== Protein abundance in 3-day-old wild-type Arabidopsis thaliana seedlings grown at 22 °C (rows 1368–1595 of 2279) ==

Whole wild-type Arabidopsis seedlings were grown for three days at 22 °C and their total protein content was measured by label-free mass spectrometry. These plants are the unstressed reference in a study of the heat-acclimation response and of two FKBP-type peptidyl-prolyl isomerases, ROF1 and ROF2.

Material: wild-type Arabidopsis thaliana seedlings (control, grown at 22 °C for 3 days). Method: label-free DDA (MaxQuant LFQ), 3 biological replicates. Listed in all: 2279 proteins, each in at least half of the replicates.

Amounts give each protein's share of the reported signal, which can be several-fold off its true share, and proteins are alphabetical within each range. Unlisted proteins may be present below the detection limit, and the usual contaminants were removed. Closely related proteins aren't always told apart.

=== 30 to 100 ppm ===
* ABC transporter E family member 2 (ABCE2)
* ATP-citrate synthase beta chain protein 2 (ACLB-2)
* ACT domain-containing protein ACR12 (ACR12)
* Actin-11 (ACT11)
* Actin-depolymerizing factor 4 (ADF4/ADF1)
* Polygalacturonase ADPG2 (ADPG2)
* Anaerobic nitrite reductase AHB1 (AHB1)
* Inner membrane protein ALBINO3, chloroplastic (ALB3)
* Aminoaldehyde dehydrogenase ALDH10A8, chloroplastic (ALDH10A8)
* THO complex subunit 4B (ALY2)
* Annexin D4 (ANN4)
* Aspartyl protease family protein 2 (APF2)
* Peptide chain release factor APG3, chloroplastic (APG3)
* L-ascorbate peroxidase T, chloroplastic (APXT)
* L-arabinokinase (ARA1)
* Acireductone dioxygenase 2 (ARD2/ARD3)
* Anthranilate synthase alpha subunit 1, chloroplastic (ASA1)
* Amidophosphoribosyltransferase 2, chloroplastic (ASE2)
* Asparagine synthetase [glutamine-hydrolyzing] 2 (ASN2)
* Lactoylglutathione lyase (At1g08110)
* Eukaryotic peptide chain release factor GTP-binding subunit (At1g18070)
* Protein groES (At1g23100)
* Peptidyl-prolyl cis-trans isomerase (At1g26550)
* Probable methyltransferase PMT2 (At1g26850)
* Probable methyltransferase PMT24 (At1g29470)
* GDSL esterase/lipase At1g29660 (At1g29660)
* Thioredoxin Y2, chloroplastic (At1g43560)
* YbaK/aminoacyl-tRNA synthetase-associated domain-containing protein (At1g44835)
* Serpin-ZX (At1g47710)
* Serine-threonine kinase receptor-associated protein (At1g52730)
* Uncharacterized protein At2g04690 (At2g04690)
* Elongation factor 1-delta 2 (At2g18110)
* Probable small nuclear ribonucleoprotein G (At2g23930)
* Probable transcriptional regulatory protein At2g25830 (At2g25830)
* Alpha/beta-Hydrolases superfamily protein (At2g32520)
* Histidine--tRNA ligase, cytoplasmic (At3g02760)
* Probable inactive receptor kinase At3g02880 (At3g02880)
* Putative H/ACA ribonucleoprotein complex subunit 1-like protein 1 (At3g03920)
* Branched-chain-amino-acid aminotransferase-like protein 1 (At3g05190)
* NADH dehydrogenase [ubiquinone] 1 alpha subcomplex subunit 6 (At3g12260)
* AT3g15090/K15M2_24 (At3g15090)
* Major latex protein-like (At3g26460)
* Cystathionine beta-lyase, chloroplastic (At3g57050)
* Protein WHAT'S THIS FACTOR 1 homolog, chloroplastic (At4g01037)
* Coatomer subunit zeta-3 (At4g08520)
* Translation initiation factor IF-1, chloroplastic (At4g11175)
* Putative transferase At4g12130, mitochondrial (At4g12130)
* 3-hydroxyisobutyryl-CoA hydrolase-like protein 3, mitochondrial (At4g13360)
* At4g18810 (At4g18810)
* Probable 3-hydroxyisobutyrate dehydrogenase-like 1, mitochondrial (At4g29120)
* Probable small nuclear ribonucleoprotein F (At4g30220)
* Uncharacterized protein AT4g31340 (At4g31340)
* Probable ribosome-binding factor A, chloroplastic (At4g34730)
* ER membrane protein complex subunit 1 (At5g11560)
* NADH dehydrogenase [ubiquinone] iron-sulfur protein 7, mitochondrial (At5g11770)
* GDSL esterase/lipase At5g14450 (At5g14450)
* Isocitrate dehydrogenase [NADP], chloroplastic/mitochondrial (At5g14590)
* Alpha/beta-Hydrolases superfamily protein (At5g20060)
* Eukaryotic translation initiation factor 3 subunit J (At5g37475)
* Berberine bridge enzyme-like 24 (At5g44380)
* NADH dehydrogenase [ubiquinone] 1 alpha subcomplex subunit 2 (At5g47890)
* Uncharacterized protein At5g48480 (At5g48480)
* Probable protein phosphatase 2C 76 (At5g53140)
* Signal recognition particle subunit SRP68 (At5g61970)
* Beta-adaptin-like protein B (BETAB-AD/BETAC-AD)
* Acid beta-fructofuranosidase 4, vacuolar (BFRUCT4)
* Beta-glucosidase 19 (BGLU19)
* Brefeldin A-inhibited guanine nucleotide-exchange protein 5 (BIG5)
* Mitochondrial carnitine/acylcarnitine carrier-like protein (BOU)
* DExH-box ATP-dependent RNA helicase DExH12 (BRR2A)
* Protein BUNDLE SHEATH DEFECTIVE 2, chloroplastic (BSD2)
* Probable beta-D-xylosidase 6 (BXL6)
* Probable beta-D-xylosidase 7 (BXL7)
* Catalase-1 (CAT1)
* Caffeoyl-CoA O-methyltransferase 1 (CCOAOMT1)
* Protein ECERIFERUM 2 (CER2)
* NADH dehydrogenase [ubiquinone] 1 beta subcomplex subunit 9 (CIB22)
* ATP-dependent Clp protease proteolytic subunit 3, chloroplastic (CLPP3)
* Probable calcium-binding protein CML14 (CML14)
* Cold shock protein 2 (CSP2)
* Citrate synthase 2, peroxisomal (CSY2)
* Protease Do-like 2, chloroplastic (DEGP2)
* Phospho-2-dehydro-3-deoxyheptonate aldolase 1, chloroplastic (DHS1)
* Dicarboxylate transporter 2.1, chloroplastic (DIT2-1)
* Protein DJ-1 homolog B (DJ1B)
* 4-alpha-glucanotransferase DPE2 (DPE2)
* Developmentally-regulated G-protein 3 (DRG3)
* Dormancy-associated protein homolog 1 (DRMH1)
* Late embryogenesis abundant protein ECP63 (ECP63)
* Very-long-chain enoyl-CoA reductase (ECR)
* Eukaryotic translation initiation factor 4G (EIF4G)
* RNI-like superfamily protein (EMB2004)
* Bifunctional 3-dehydroquinate dehydratase/shikimate dehydrogenase, chloroplastic (EMB3004)
* Early nodulin-like protein 15 (ENODL15)
* Dehydrin ERD10 (ERD10)
* 2Fe-2S ferredoxin-like superfamily protein (F21O3.19)
* F25A4.12 protein (F25A4.12)
* Eukaryotic translation initiation factor 5B (F28O16.18)
* AT3g52230/F4F15_340 (F4F15.340)
* Light-inducible protein ATLS1 (F7A7.17)
* GrpE protein homolog (F7F23.11)
* Omega-6 fatty acid desaturase, chloroplastic (FAD6)
* Ferritin-3, chloroplastic (FER3)
* Peptidyl-prolyl cis-trans isomerase FKBP16-4, chloroplastic (FKBP16-4)
* Flowering locus K homology domain (FLK)
* Bifunctional protein FolD 4, chloroplastic (FOLD4)
* NADH dehydrogenase [ubiquinone] iron-sulfur protein 4, mitochondrial (FRO1)
* ATP-dependent zinc metalloprotease FTSH 8, chloroplastic (FTSH8)
* Glycerophosphodiester phosphodiesterase GDPDL3 (GDPDL3)
* Heterodimeric geranylgeranyl pyrophosphate synthase large subunit 1, chloroplastic (GGPPS1)
* Glutamine synthetase cytosolic isozyme 1-1 (GLN1-1/GLN1-4)
* Hydroxyacylglutathione hydrolase cytoplasmic (GLX2-2)
* Persulfide dioxygenase ETHE1 homolog, mitochondrial (GLY3)
* GCN5-related N-acetyltransferase 8 (GNAT8)
* Monothiol glutaredoxin-S14, chloroplastic (GRXS14)
* Monothiol glutaredoxin-S15, mitochondrial (GRXS15)
* Monothiol glutaredoxin-S17 (GRXS17)
* Glutathione S-transferase U5 (GSTU5)
* 2-hydroxyacyl-CoA lyase (HACL)
* Fe-S cluster assembly factor HCF101, chloroplastic (HCF101)
* Histone deacetylase HDT3 (HDT3)
* AT5g63620/MBK5_9 (HER2)
* HIPL1 protein (HIPL1)
* Chloroplastic import inner membrane translocase subunit HP30-1 (HP30-1)
* 15.7 kDa heat shock protein, peroxisomal (HSP15.7)
* Translation initiation factor IF3-2, chloroplastic (IF3-2)
* 3-isopropylmalate dehydrogenase 2, chloroplastic (IMDH2)
* Isopentenyl-diphosphate Delta-isomerase I, chloroplastic (IPP1)
* 3-ketoacyl-CoA synthase 19 (KCS19)
* L-galactose dehydrogenase (LGALDH)
* Alpha/beta-Hydrolases superfamily protein (MAB16.20)
* AT5g10730/MAJ23_90 (MAJ23.90)
* AT5g54940/MBG8_21 (MBG8.21)
* Methylcrotonoyl-CoA carboxylase beta chain, mitochondrial (MCCB)
* Aha1 domain-containing protein (MEC18.18)
* NADH dehydrogenase [ubiquinone] 1 alpha subcomplex subunit 13-A (MEE4/At2g33220)
* 1,4-dihydroxy-2-naphthoyl-CoA synthase, peroxisomal (MENB)
* AT5g64130/MHJ24_11 (MHJ24.11)
* AT3g15450/MJK13_11 (MJK13.11)
* Multiple organellar RNA editing factor 8, chloroplastic/mitochondrial (MORF8)
* Multiple organellar RNA editing factor 9, chloroplastic (MORF9)
* WD-40 repeat-containing protein MSI4 (MSI4)
* Nuclear protein-like (MSJ1.11)
* Cytochrome b (MT-CYB)
* 28 kDa heat/acid-stable phosphoprotein-like protein (MUSE7)
* AT5g24690/MXC17_8 (MXC17.8)
* N-terminal acetyltransferase A complex catalytic subunit NAA10 (NAA10)
* NADP-dependent malic enzyme 2 (NADP-ME2)
* Acetylglutamate kinase, chloroplastic (NAGK)
* Sodium/calcium exchanger NCL (NCL)
* Nodulin/glutamine synthase-like protein (NODGS)
* NADPH-dependent thioredoxin reductase 3 (NTRC)
* Oil body-associated protein 2C (OBAP2C)
* Outer envelope pore protein 16-3, chloroplastic/mitochondrial (OEP163)
* Outer envelope pore protein 37, chloroplastic (OEP37)
* Outer envelope protein 64, chloroplastic (OEP64)
* Dolichyl-diphosphooligosaccharide--protein glycosyltransferase subunit 1B (OST1B)
* OVARIAN TUMOR DOMAIN-containing deubiquitinating enzyme 2 (OTU2)
* Tryptophan--tRNA ligase, chloroplastic/mitochondrial (OVA4)
* Lysine--tRNA ligase, chloroplastic/mitochondrial (OVA5)
* Delta-1-pyrroline-5-carboxylate synthase B (P5CSB/P5CSA)
* Protein IN CHLOROPLAST ATPASE BIOGENESIS, chloroplastic (PAB)
* Serine/threonine-protein phosphatase 5 (PAPP5)
* Patellin-3 (PATL3)
* Defensin-like protein 13 (PDF1.1)
* Protein disulfide isomerase-like 1-3 (PDIL1-3)
* 15-cis-phytoene desaturase, chloroplastic/chromoplastic (PDS)
* Peroxidase 22 (PER22)
* Peroxidase 27 (PER27)
* Peroxidase 3 (PER3)
* Peroxidase 31 (PER31)
* Prefoldin subunit 6 (PFD6)
* ATP-dependent 6-phosphofructokinase 7 (PFK7/PFK3/PFK6/…)
* 6-phosphogluconolactonase 3, chloroplastic (PGL3)
* PGR5-like protein 1A, chloroplastic (PGRL1A)
* Serine/threonine-protein phosphatase PP2A-3 catalytic subunit (PP2A3/PP2A4)
* Serine/threonine-protein phosphatase 2A 65 kDa regulatory subunit A beta isoform (PP2AA2)
* PsbP domain-containing protein 6, chloroplastic (PPD6)
* Photosystem I assembly factor PSA3, chloroplastic (PSA3)
* Protein PLASTID TRANSCRIPTIONALLY ACTIVE 12, chloroplastic (PTAC12)
* Pentatricopeptide repeat-containing protein At1g74850, chloroplastic (PTAC2)
* Uridylate kinase PUMPKIN, chloroplastic (PUMPKIN)
* Vesicle-associated protein 1-1 (PVA11)
* Dihydroorotase, mitochondrial (PYR4)
* Ras-related protein RABF1 (RABF1)
* Rubisco accumulation factor 1.2, chloroplastic (RAF1.2)
* Polyadenylate-binding protein RBP45C (RBP45C)
* Red chlorophyll catabolite reductase, chloroplastic (RCCR)
* Probable cysteine protease RD21C (RD21C)
* Probable UDP-arabinopyranose mutase 5 (RGP5)
* DEAD-box ATP-dependent RNA helicase 37 (RH37)
* 26S proteasome regulatory subunit RPN13 (RPN13)
* DNA-directed RNA polymerase subunit alpha (rpoA)
* DNA-directed RNA polymerase subunit beta (rpoB)
* Small ribosomal subunit protein eS21z (RPS21B)
* Small ribosomal subunit protein uS3x (RPS3C)
* Adenosylhomocysteinase 2 (SAHH2)
* Subtilisin-like protease SBT1.8 (SBT1.8)
* Serine carboxypeptidase-like 34 (SCPL34)
* Succinate dehydrogenase [ubiquinone] iron-sulfur subunit 1, mitochondrial (SDH2-1/SDH2-2)
* Nucleic acid-binding, OB-fold-like protein (SDP)
* Protein transport protein SEC13 homolog B (SEC13B)
* Protein transport protein SEC23 F (SEC23F)
* protein SLOW GREEN 1, chloroplastic (SG1)
* Cytosolic sulfotransferase 16 (SOT16)
* Spermidine synthase 2 (SPDSYN2)
* Solanesyl diphosphate synthase 3, chloroplastic/mitochondrial (SPS3)
* Protein STRICTOSIDINE SYNTHASE-LIKE 12 (SSL12)
* Rhodanese-like domain-containing protein 9, chloroplastic (STR9)
* Putative elongation factor TypA-like SVR3, chloroplastic (SVR3)
* Syntaxin-71 (SYP71)
* Carbohydrate-binding-like fold (T12C14_60)
* T26J12.6 protein (T26J12.6)
* GroES-like zinc-binding alcohol dehydrogenase family protein (T5P19_110)
* Tubulin-folding cofactor A (TFCA)
* Protein TIC 22, chloroplastic (TIC22)
* Protein TIC 55, chloroplastic (TIC55)
* Mitochondrial import inner membrane translocase subunit TIM10 (TIM10)
* Thylakoid lumenal protein TL20.3, chloroplastic (TL20.3)
* Triacylglycerol lipase-like 1 (TLL1)
* Transmembrane 9 superfamily member 1 (TMN1)
* Thioredoxin H5 (TRX5)
* Tryptophan synthase alpha chain, chloroplastic (TSA1)
* Tryptophan synthase beta chain 1, chloroplastic (TSB1/TSB2)
* UDP-glycosyltransferase 85A1 (UGT85A1)
* Ultraviolet-B receptor UVR8 (UVR8)
* Villin-3 (VLN3)
* Xyloglucan endotransglucosylase/hydrolase protein 24 (XTH24)